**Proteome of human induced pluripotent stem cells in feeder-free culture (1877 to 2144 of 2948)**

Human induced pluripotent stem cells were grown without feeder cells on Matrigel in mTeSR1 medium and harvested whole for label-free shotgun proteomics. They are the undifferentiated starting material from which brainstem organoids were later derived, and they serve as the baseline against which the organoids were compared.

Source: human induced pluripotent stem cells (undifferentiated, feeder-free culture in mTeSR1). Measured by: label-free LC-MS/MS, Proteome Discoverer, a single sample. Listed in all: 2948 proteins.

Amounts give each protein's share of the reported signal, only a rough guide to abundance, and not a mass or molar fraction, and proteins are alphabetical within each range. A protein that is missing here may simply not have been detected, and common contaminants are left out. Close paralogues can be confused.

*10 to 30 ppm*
gene	protein
AARSD1	Alanyl-tRNA editing protein Aarsd1
ACAD8	Isobutyryl-CoA dehydrogenase, mitochondrial
ACADSB	Short/branched chain specific acyl-CoA dehydrogenase, mitochondrial
ACOT9	Acyl-coenzyme A thioesterase 9, mitochondrial
ACP2	Lysosomal acid phosphatase
ACY1	Aminoacylase-1
ADAM10	Disintegrin and metalloproteinase domain-containing protein 10
ADD3	Gamma-adducin
ADISSP	Adipose-secreted signaling protein
AIDA	Axin interactor, dorsalization-associated protein
AIP	AH receptor-interacting protein
AK3	GTP:AMP phosphotransferase AK3, mitochondrial
AKAP8L	A-kinase anchor protein 8-like
ALDH16A1	Aldehyde dehydrogenase family 16 member A1
ANKRD17	Ankyrin repeat domain-containing protein 17
AP1M2	AP-1 complex subunit mu-2
AP2A2	AP-2 complex subunit alpha-2
ARG2	Arginase-2, mitochondrial
ARHGAP17	Rho GTPase-activating protein 17
ARHGEF2	Rho guanine nucleotide exchange factor 2
ASS1	Argininosuccinate synthase
AUP1	Lipid droplet-regulating VLDL assembly factor AUP1
BAG2	BAG family molecular chaperone regulator 2
BMS1	Ribosome biogenesis protein BMS1 homolog
BRD1	Bromodomain-containing protein 1
BYSL	Bystin
CA2	Carbonic anhydrase 2
CAT	Catalase
CDK11B	Cyclin-dependent kinase 11B
CDK2	Cyclin-dependent kinase 2
CDK4	Cyclin-dependent kinase 4
CDK9	Cyclin-dependent kinase 9
CEP170	Centrosomal protein of 170 kDa
CGNL1	Cingulin-like protein 1
CHAMP1	Chromosome alignment-maintaining phosphoprotein 1
CHD7	Chromodomain-helicase-DNA-binding protein 7
CLPTM1	Putative lipid scramblase CLPTM1
CLU	Clusterin
CMSS1	Protein CMSS1
CNOT2	CCR4-NOT transcription complex subunit 2
CNP	2',3'-cyclic-nucleotide 3'-phosphodiesterase
COX7C	Cytochrome c oxidase subunit 7C, mitochondrial
CPSF2	Cleavage and polyadenylation specificity factor subunit 2
CTDSPL2	CTD small phosphatase-like protein 2
CTNNBL1	Beta-catenin-like protein 1
CTR9	RNA polymerase-associated protein CTR9 homolog
CTSV	Cathepsin L2
CYRIB	CYFIP-related Rac1 interactor B
DBT	Lipoamide acyltransferase component of branched-chain alpha-keto acid dehydrogenase complex, mitochondrial
DCAKD	Dephospho-CoA kinase domain-containing protein
DCXR	L-xylulose reductase
DDAH1	N(G),N(G)-dimethylarginine dimethylaminohydrolase 1
DDX39A	ATP-dependent RNA helicase DDX39A
DFFA	DNA fragmentation factor subunit alpha
DHPS	Deoxyhypusine synthase
DHX8	ATP-dependent RNA helicase DHX8
DIDO1	Death-inducer obliterator 1
DIMT1	Dimethyladenosine transferase
DIS3	Exosome complex exonuclease RRP44
DLGAP5	Disks large-associated protein 5
DNAJB11	DnaJ homolog subfamily B member 11
DNAJB6	DnaJ homolog subfamily B member 6
DNPEP	Aspartyl aminopeptidase
DPF2	Zinc finger protein ubi-d4
DYNC1I2	Cytoplasmic dynein 1 intermediate chain 2
DYNC1LI2	Cytoplasmic dynein 1 light intermediate chain 2
EHD1	EH domain-containing protein 1
EIF2AK2	Interferon-induced, double-stranded RNA-activated protein kinase
EIF2B4	Translation initiation factor eIF2B subunit delta
ELAVL3	ELAV-like protein 3
EMG1	Ribosomal RNA small subunit methyltransferase NEP1
EPPK1	Epiplakin
EXOSC8	Exosome complex component RRP43
FABP7	Fatty acid-binding protein, brain
FCF1	rRNA-processing protein FCF1 homolog
FKBP9	Peptidyl-prolyl cis-trans isomerase FKBP9
FLVCR1	Choline/ethanolamine transporter FLVCR1
FNBP1L	Formin-binding protein 1-like
GALK1	Galactokinase
GALNS	N-acetylgalactosamine-6-sulfatase
GAR1	H/ACA ribonucleoprotein complex subunit 1
GATAD2B	Transcriptional repressor p66-beta
GATC	Glutamyl-tRNA(Gln) amidotransferase subunit C, mitochondrial
GINS4	DNA replication complex GINS protein SLD5
GLB1	Beta-galactosidase
GMDS	GDP-mannose 4,6 dehydratase
GNA13	Guanine nucleotide-binding protein subunit alpha-13
GNL1	Guanine nucleotide-binding protein-like 1
GNL3L	Guanine nucleotide-binding protein-like 3-like protein
GNPDA1	Glucosamine-6-phosphate deaminase 1
GOLGA2	Golgin subfamily A member 2
GPATCH4	G patch domain-containing protein 4
GPC1	Glypican-1
GTF2F2	General transcription factor IIF subunit 2
GTF3C5	General transcription factor 3C polypeptide 5
GYS1	Glycogen [starch] synthase, muscle
H1-1	Histone H1.1
HBS1L	HBS1-like protein
HEXA	Beta-hexosaminidase subunit alpha
HIBADH	3-hydroxyisobutyrate dehydrogenase, mitochondrial
HMBS	Porphobilinogen deaminase
HMG20A	High mobility group protein 20A
HMOX1	Heme oxygenase 1
HNRNPLL	Heterogeneous nuclear ribonucleoprotein L-like
HSPBP1	Hsp70-binding protein 1
HSPG2	Basement membrane-specific heparan sulfate proteoglycan core protein
IDH3A	Isocitrate dehydrogenase [NAD] subunit alpha, mitochondrial
IFT27	Intraflagellar transport protein 27 homolog
IGFBP2	Insulin-like growth factor-binding protein 2
IGSF1	Immunoglobulin superfamily member 1
IMPA1	Inositol monophosphatase 1
INA	Alpha-internexin
IPO9	Importin-9
JARID2	Protein Jumonji
KIF20A	Kinesin-like protein KIF20A
KIF21A	Kinesin-like protein KIF21A
KPNA3	Importin subunit alpha-4
KPNA6	Importin subunit alpha-7
LAMB2	Laminin subunit beta-2
LARS2	Leucine--tRNA ligase, mitochondrial
LAS1L	Ribosomal biogenesis protein LAS1L
LEMD2	LEM domain-containing protein 2
LIMA1	LIM domain and actin-binding protein 1
LLPH	Protein LLP homolog
LSM8	U6 snRNA-associated Sm-like protein LSm8
LYN	Tyrosine-protein kinase Lyn
MAD2L2	Mitotic spindle assembly checkpoint protein MAD2B
MCRIP1	Mapk-regulated corepressor-interacting protein 1
MEAF6	Chromatin modification-related protein MEAF6
MESD	LRP chaperone MESD
MFAP1	Microfibrillar-associated protein 1
MORF4L1	Mortality factor 4-like protein 1
MOV10	Helicase MOV-10
MPHOSPH10	U3 small nucleolar ribonucleoprotein protein MPP10
MRPL3	Large ribosomal subunit protein uL3m
MRPL37	Large ribosomal subunit protein mL37
MRPL41	Large ribosomal subunit protein mL41
MRPL53	Large ribosomal subunit protein mL53
MRPS18B	Small ribosomal subunit protein mS40
MRPS33	Small ribosomal subunit protein mS33
MRPS6	Small ribosomal subunit protein bS6m
MT-ATP8	ATP synthase F(0) complex subunit 8
MYL9	Myosin regulatory light polypeptide 9
MYO1C	Unconventional myosin-Ic
NAA50	N-alpha-acetyltransferase 50
NCAPH	Condensin complex subunit 2
NCBP2	Nuclear cap-binding protein subunit 2
NCKAP1	Nck-associated protein 1
NDUFA10	NADH dehydrogenase [ubiquinone] 1 alpha subcomplex subunit 10, mitochondrial
NDUFA4	Cytochrome c oxidase subunit NDUFA4
NDUFS5	NADH dehydrogenase [ubiquinone] iron-sulfur protein 5
NDUFS6	NADH dehydrogenase [ubiquinone] iron-sulfur protein 6, mitochondrial
NDUFS8	NADH dehydrogenase [ubiquinone] iron-sulfur protein 8, mitochondrial
NECTIN1	Nectin-1
NID2	Nidogen-2
NIPSNAP2	Protein NipSnap homolog 2
NIT1	Deaminated glutathione amidase
NRBP1	Nuclear receptor-binding protein
NUBP2	Cytosolic Fe-S cluster assembly factor NUBP2
NUP160	Nuclear pore complex protein Nup160
NUP88	Nuclear pore complex protein Nup88
NXF1	Nuclear RNA export factor 1
NXN	Nucleoredoxin
OCLN	Occludin
OPA1	Dynamin-like GTPase OPA1, mitochondrial
OXA1L	Mitochondrial inner membrane protein OXA1L
PAIP1	Polyadenylate-binding protein-interacting protein 1
PAK1	Serine/threonine-protein kinase PAK 1
PALM2AKAP2	PALM2-AKAP2 fusion protein
PAPOLA	Poly(A) polymerase alpha
PARD3	Partitioning defective 3 homolog
PARD6B	Partitioning defective 6 homolog beta
PBXIP1	Pre-B-cell leukemia transcription factor-interacting protein 1
PHC1	Polyhomeotic-like protein 1
PHIP	PH-interacting protein
PLAA	Phospholipase A-2-activating protein
PLEKHA5	Pleckstrin homology domain-containing family A member 5
PLOD3	Multifunctional procollagen lysine hydroxylase and glycosyltransferase LH3
PLPBP	Pyridoxal phosphate homeostasis protein
POFUT1	GDP-fucose protein O-fucosyltransferase 1
POLR2H	DNA-directed RNA polymerases I, II, and III subunit RPABC3
PPID	Peptidyl-prolyl cis-trans isomerase D
PPIE	Peptidyl-prolyl cis-trans isomerase E
PPIG	Peptidyl-prolyl cis-trans isomerase G
PPP1CC	Serine/threonine-protein phosphatase PP1-gamma catalytic subunit
PPP1R8	Nuclear inhibitor of protein phosphatase 1
PPP4R2	Serine/threonine-protein phosphatase 4 regulatory subunit 2
PREP	Prolyl endopeptidase
PRKACA	cAMP-dependent protein kinase catalytic subunit alpha
PRP4K	Serine/threonine-protein kinase PRP4 homolog
PRR36	Proline-rich protein 36
PTCD3	Small ribosomal subunit protein mS39
PTGES2	Prostaglandin E synthase 2
PTPN1	Tyrosine-protein phosphatase non-receptor type 1
PTPN11	Tyrosine-protein phosphatase non-receptor type 11
RAB3GAP2	Rab3 GTPase-activating protein non-catalytic subunit
RAB5B	Ras-related protein Rab-5B
RAB6A	Ras-related protein Rab-6A
RBFOX2	RNA binding protein fox-1 homolog 2
RBM19	Probable RNA-binding protein 19
RCL1	RNA 3'-terminal phosphate cyclase-like protein
RDH13	Retinol dehydrogenase 13
RFC5	Replication factor C subunit 5
RHOG	Rho-related GTP-binding protein RhoG
RNF181	E3 ubiquitin-protein ligase RNF181
RNMT	mRNA cap guanine-N(7) methyltransferase
RPA2	Replication protein A 32 kDa subunit
RPAP3	RNA polymerase II-associated protein 3
RPRD2	Regulation of nuclear pre-mRNA domain-containing protein 2
RPS4Y1	Small ribosomal subunit protein eS4, Y isoform 1
RRP1	Ribosomal RNA processing protein 1 homolog A
RSF1	Remodeling and spacing factor 1
RSRC2	Arginine/serine-rich coiled-coil protein 2
SCAMP2	Secretory carrier-associated membrane protein 2
SCCPDH	Saccharopine dehydrogenase-like oxidoreductase
SDAD1	Protein SDA1 homolog
SEC23B	Protein transport protein Sec23B
SEC24A	Protein transport protein Sec24A
SGPL1	Sphingosine-1-phosphate lyase 1
SH3GLB1	Endophilin-B1
SKIC8	Superkiller complex protein 8
SLC25A11	Mitochondrial 2-oxoglutarate/malate carrier protein
SLC25A24	Mitochondrial adenyl nucleotide antiporter SLC25A24
SLC39A10	Zinc transporter ZIP10
SLC4A7	Sodium bicarbonate cotransporter 3
SLC7A5	Large neutral amino acids transporter small subunit 1
SMAD9	Mothers against decapentaplegic homolog 9
SMARCA1	SWI/SNF-related matrix-associated actin-dependent regulator of chromatin subfamily A member 1
SNX6	Sorting nexin-6
SPCS2	Signal peptidase complex subunit 2
SPINT1	Kunitz-type protease inhibitor 1
SPTBN2	Spectrin beta chain, non-erythrocytic 2
SPTLC1	Serine palmitoyltransferase 1
SRC	Proto-oncogene tyrosine-protein kinase Src
SRP68	Signal recognition particle subunit SRP68
SSR3	Translocon-associated protein subunit gamma
STAG2	Cohesin subunit SA-2
STAM	Signal transducing adapter molecule 1
STOM	Stomatin
STXBP2	Syntaxin-binding protein 2
SUZ12	Polycomb protein SUZ12
TBC1D15	TBC1 domain family member 15
TBRG4	FAST kinase domain-containing protein 4
THOC3	THO complex subunit 3
THUMPD3	tRNA (guanine(6)-N(2))-methyltransferase THUMP3
TIMM10	Mitochondrial import inner membrane translocase subunit Tim10
TKFC	Triokinase/FMN cyclase
TLE3	Transducin-like enhancer protein 3
TOX4	TOX high mobility group box family member 4
TPD52	Tumor protein D52
TSFM	Elongation factor Ts, mitochondrial
TTC9C	Tetratricopeptide repeat protein 9C
TXNDC15	Thioredoxin domain-containing protein 15
UBAC2	Ubiquitin-associated domain-containing protein 2
UBE2O	(E3-independent) E2 ubiquitin-conjugating enzyme
UBQLN2	Ubiquilin-2
UBR5	E3 ubiquitin-protein ligase UBR5
UNC45A	Protein unc-45 homolog A
USP11	Ubiquitin carboxyl-terminal hydrolase 11
UTP15	U3 small nucleolar RNA-associated protein 15 homolog
VAMP3	Vesicle-associated membrane protein 3
VPS26A	Vacuolar protein sorting-associated protein 26A
VWA8	von Willebrand factor A domain-containing protein 8
WASF2	Actin-binding protein WASF2
WASL	Actin nucleation-promoting factor WASL
XPO7	Exportin-7
ZC3H15	Zinc finger CCCH domain-containing protein 15
ZMYM3	Zinc finger MYM-type protein 3